Complement factor properdin (CFP), Canis lupus

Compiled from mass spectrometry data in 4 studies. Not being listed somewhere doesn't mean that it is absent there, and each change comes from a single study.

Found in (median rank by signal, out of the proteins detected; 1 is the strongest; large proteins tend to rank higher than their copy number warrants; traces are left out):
blood plasma — #130 of 220 (1 study)
cerebrospinal fluid — #540 of 1000 (1 study)

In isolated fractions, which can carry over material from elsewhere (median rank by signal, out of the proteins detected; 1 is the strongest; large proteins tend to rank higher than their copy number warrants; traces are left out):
cerebrospinal fluid, extracellular vesicles — #100 of 1300 (1 study)
blood serum, depleted of abundant proteins — #110 of 370 (1 study)
cerebrospinal fluid, SEC fraction 4 — #200 of 1100 (1 study)

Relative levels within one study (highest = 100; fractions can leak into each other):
fractions of cerebrospinal fluid: extracellular vesicles 100, SEC fraction 4 30, SEC fraction 5 7, depleted of abundant proteins 7, down to whole 3

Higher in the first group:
complicated babesiosis vs healthy — serum of domestic dogs — 1.4x (n=14)

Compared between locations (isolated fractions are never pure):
SEC fraction 3 (EV-enriched) vs intact CSF — pooled cerebrospinal fluid from dogs — 34x higher (n=3)
SEC fraction 3 vs SEC fraction 4 — pooled cerebrospinal fluid from dogs — 2.3x higher (n=3)
SEC fraction 3 vs SEC fraction 5 — pooled cerebrospinal fluid from dogs — 12x higher (n=3)